== Uncharacterized protein At4g03200 (At4g03200) in Arabidopsis thaliana ==

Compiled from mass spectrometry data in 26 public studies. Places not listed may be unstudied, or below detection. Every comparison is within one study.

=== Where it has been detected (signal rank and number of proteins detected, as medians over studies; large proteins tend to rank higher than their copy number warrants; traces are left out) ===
• dry seed [no. 410 of 2800 (1 study)]
• seed [no. 520 of 1400 (3 studies, 450 to 550)]
• leaf epidermis (Arabidopsis thaliana with Fusarium graminearum) [no. 1300 of 3600 (1 study)]
• leaf epidermis [no. 1700 of 3700 (1 study)]
• shoot [no. 2100 of 5000 (2 studies, 1900 to 2400)]
• root [no. 2600 of 6600 (3 studies, 2100 to 3200)]
• leaf [no. 1900 of 3100 (5 studies, 540 to 2500)]
• rosette [no. 1700 of 2500 (1 study)]
• seedling [no. 2700 of 5000 (7 studies, 1700 to 3700)]
• whole plant [no. 3400 of 6500 (3 studies, 1400 to 4600)]

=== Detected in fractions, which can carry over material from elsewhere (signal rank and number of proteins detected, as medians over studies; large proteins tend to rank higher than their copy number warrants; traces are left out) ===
• seed, monosomes [no. 430 of 6300 (1 study)]
• seed, polysomes [no. 540 of 5300 (1 study)]

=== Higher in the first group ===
• seeds of Arabidopsis thaliana accession Cvi-0 vs seeds of Arabidopsis thaliana accession Col-0 | Cvi-0 vs Col-0, imbibed seeds, monosomal fraction | 3.3x (n=3)
• seeds of Arabidopsis thaliana accession Cvi-0 vs seeds of Arabidopsis thaliana accession Col-0 | Cvi-0 vs Col-0, imbibed seeds, polysomal fraction | 3.8x (n=3)
• whole seedlings of Arabidopsis thaliana Col-0 grown 3 days in the dark | 24 h white light vs 0 h (etiolated) | 1.7x (n=3)
• whole seedlings of Arabidopsis thaliana Col-0 grown 3 days in the dark | 72 h white light vs 0 h (etiolated) | 2.4x (n=3)
• whole seedlings of Arabidopsis thaliana Col-0 grown 3 days in the dark | 96 h white light vs 0 h (etiolated) | 2.8x (n=3)
• 12-day-old Arabidopsis thaliana seedlings | snap33-1 mutant vs wild type | 1.5x (n=3)
• whole Arabidopsis thaliana plants | var1-1 mutant vs wild type, under cold stress at 12 °C | 5.9x (n=3)
• Arabidopsis thaliana plants | carbon starvation vs control with carbon, in atg5 knockout | 3.2x (n=4)
• Arabidopsis thaliana plants | carbon starvation vs control with carbon, in atg7 knockout | 1.7x (n=4)
• Arabidopsis thaliana plants | nitrogen starvation vs control with nitrogen, in atg7 knockout | 1.7x (n=4)
• Arabidopsis thaliana plants | carbon starvation vs control with carbon, in atg8 nine-gene mutant | 2.3x (n=4)

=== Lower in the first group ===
• dry seeds of Arabidopsis thaliana | YFP-AFP2 overexpression vs dwa1 dwa2 double mutant, both in dwa1 dwa2 background | 1.7x (n=3)
• seeds of Arabidopsis thaliana Col-0 | 48 h vs 26 h after imbibition | 2.4x (n=3)
• seeds of Arabidopsis thaliana Col-0 | 72 h vs 48 h after imbibition | 4.7x (n=3)